# A0A0K8R7N7, Putative cytotoxin-like protein, Ixodes ricinus

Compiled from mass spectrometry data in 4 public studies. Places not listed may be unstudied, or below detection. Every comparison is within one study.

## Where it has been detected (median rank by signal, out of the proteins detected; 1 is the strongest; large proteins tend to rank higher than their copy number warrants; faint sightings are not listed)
* hemocytes  no. 21 of 220 (1 study)
* midgut  no. 340 of 820 (3 studies, 110 to 490)

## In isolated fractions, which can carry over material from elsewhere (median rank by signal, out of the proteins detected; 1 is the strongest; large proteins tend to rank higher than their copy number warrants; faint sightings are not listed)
* hemolymph plasma, blood plasma  no. 32 of 310 (1 study)

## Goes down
* midgut of adult female Ixodes ricinus ticks; 5 days of feeding vs unfed: quantified only in Unfed (n=3)